Vti1b (Vesicle transport through interaction with t-SNAREs homolog 1B), Rattus norvegicus

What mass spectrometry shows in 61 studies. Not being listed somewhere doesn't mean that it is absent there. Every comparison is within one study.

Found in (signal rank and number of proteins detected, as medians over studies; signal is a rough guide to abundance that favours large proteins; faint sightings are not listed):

• cultured neuronal cells  no. 1100 of 6300 (1 study)
• INS-1E cells  no. 1800 of 10000 (1 study)
• Sertoli cells  no. 1200 of 4400 (1 study)
• NR8383 macrophages  no. 730 of 1300 (1 study)
• NR8383 cells  no. 1200 of 3700 (2 studies, 710 to 1700)
• cardiomyocytes  no. 1300 of 4000 (1 study)
• lateral septum  no. 1400 of 3800 (1 study)
• oligodendrocyte precursor cells  no. 1300 of 3400 (1 study)
• spinal cord  no. 1700 of 5500 (4 studies, 1000 to 3000)
• liver  no. 1500 of 3900 (6 studies, 450 to 3100)
• nucleus accumbens  no. 1900 of 5900 (2 studies, 1600 to 2100)
• hippocampus  no. 1700 of 4800 (7 studies, 1100 to 3800)
• cortical neurons  no. 1700 of 4700 (1 study)
• spleen  no. 1300 of 2600 (1 study)
• kidney  no. 1900 of 5100 (5 studies, 1600 to 3500)
• spermatids  no. 1800 of 4200 (1 study)
• bone marrow mesenchymal stromal cells  no. 2300 of 7300 (1 study)
• cerebellum molecular layer  no. 2000 of 5100 (1 study)
• heart  no. 2100 of 5400 (4 studies, 780 to 3400)
• spermatocytes  no. 1900 of 4300 (1 study)
• lung  no. 2000 of 5100 (3 studies, 1800 to 3100)
• left atrium  no. 2100 of 5600 (1 study)
• right atrium  no. 2200 of 5700 (1 study)
• kidney tubules  no. 2300 of 5900 (1 study)
• glomerulus  no. 2400 of 6200 (1 study)
• primitive heart tube  no. 2600 of 7100 (1 study)
• cerebellar white matter  no. 2200 of 4900 (1 study)
• brain  no. 1800 of 3300 (7 studies, 1500 to 2500)
• medial prefrontal cortex  no. 2200 of 4500 (1 study)
• heart primordium  no. 2800 of 7200 (1 study)
• prostate  no. 2100 of 3900 (1 study)
• heart left ventricle  no. 2000 of 3400 (1 study)
• frontal cortex  no. 2600 of 5800 (2 studies, 2300 to 2900)
• left ventricle  no. 2600 of 5400 (1 study)
• testis  no. 2300 of 4200 (2 studies, 2000 to 2700)
• atrial cardiomyocytes  no. 2400 of 4400 (1 study)
• medial amygdala  no. 2500 of 4500 (1 study)
• submandibular gland  no. 2700 of 4700 (1 study)
• right ventricle  no. 3000 of 5300 (1 study)
• INS-1 cells  no. 3000 of 5000 (1 study)
• R28 cells  no. 2800 of 4200 (1 study)
• trigeminal ganglion  no. 3300 of 4800 (1 study)
• neurointermediate lobe of pituitary  no. 4400 of 7400 (2 studies, 3500 to 5300)

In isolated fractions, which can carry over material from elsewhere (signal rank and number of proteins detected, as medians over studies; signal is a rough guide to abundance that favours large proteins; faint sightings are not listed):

• INS-1E cells, membranes  no. 1100 of 9300 (1 study)
• cultured neurons, membranes  no. 660 of 2300 (1 study)
• L6 myoblasts, membranes  no. 1100 of 6200 (1 study)
• brain, synaptic vesicles  no. 790 of 3200 (1 study)
• INS-1E cells, nucleus  no. 1700 of 9300 (1 study)
• frontal cortex, synaptosomes  no. 1800 of 6700 (1 study)

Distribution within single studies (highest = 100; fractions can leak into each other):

• right atrium 100, left atrium 94, left ventricle 77, right ventricle 49
• fractions of INS-1E cells: membranes 100, nucleus 82, whole 57, cytoplasm 7

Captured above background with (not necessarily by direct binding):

• UV crosslinking vs no UV, after pacSph labelling — streptavidin pull-downs of pacSph-labelled sphingolipid-protein complexes from Sgpl1-knockout rat Ins1E cells — 3x (n=4, technical repeats)

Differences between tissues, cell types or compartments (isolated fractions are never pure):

• cytoplasm vs total lysate — Rattus norvegicus INS-1E cells — 11x lower (n=3)
• right atrium vs right ventricle — heart tissue of rats — 2x higher (n=3)
• leg muscle vs kidney — Rattus norvegicus — 1.8x lower (n=4)
• testis vs kidney — Rattus norvegicus — 1.6x lower (n=4)

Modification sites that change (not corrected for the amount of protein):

• S138 phosphorylation (P58200): DNP vs untreated — differentiated rat L6 myotubes — 4.4x lower (n=4)
• S138 phosphorylation (P58200): aripiprazole vs untreated — differentiated rat L6 myotubes — 3.1x lower (n=4)